Ixodes ricinus Putative 60s ribosomal protein l10 (A0A0K8R804)

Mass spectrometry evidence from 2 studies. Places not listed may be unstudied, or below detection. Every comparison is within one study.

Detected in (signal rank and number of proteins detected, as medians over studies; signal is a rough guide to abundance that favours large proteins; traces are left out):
- midgut | #340 of 940 (2 studies, 300 to 390)

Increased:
- midgut of adult female Ixodes ricinus ticks; 1 day of feeding vs unfed: 2.4× (n=3)
- midgut of adult female Ixodes ricinus ticks; 3 days of feeding vs unfed: 2.7× (n=3)